== Glycine max Isoleucyl-tRNA synthetase (LOC100791830) [I1LPC3] ==

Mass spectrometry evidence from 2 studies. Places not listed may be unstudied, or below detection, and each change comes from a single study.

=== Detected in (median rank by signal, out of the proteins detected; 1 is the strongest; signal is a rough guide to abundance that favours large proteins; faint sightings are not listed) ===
alternative protein food | rank 1200 of 4300 (1 study)
root | rank 3300 of 5500 (1 study)

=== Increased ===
flooding (2 days) vs non-flooded, in wild type [roots including hypocotyl of 4-day-old soybean seedlings, cultivar Enrei]: 1.7x (n=3)